Intracellular organic acids in aerobically grown wild-type Streptococcus mutans UA159

Streptococcus mutans ferments sugars mainly to lactic acid, and the resulting acid attacks tooth enamel. In air, part of its pyruvate can be routed to other end products. Wild-type UA159 cells grown with oxygen were harvested in mid-exponential phase. Central carbon organic acids were then measured by targeted LC-MS/MS.

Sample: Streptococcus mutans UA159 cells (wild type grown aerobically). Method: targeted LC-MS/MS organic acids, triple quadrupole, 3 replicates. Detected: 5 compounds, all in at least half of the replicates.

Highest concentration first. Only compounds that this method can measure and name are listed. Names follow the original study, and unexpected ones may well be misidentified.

1. Lactic acid
2. Pyruvic acid
3. 2-Oxoglutaric acid
4. Succinic acid
5. Fumaric acid

Succinic and fumaric acids are minor, consistent with the incomplete TCA cycle of streptococci.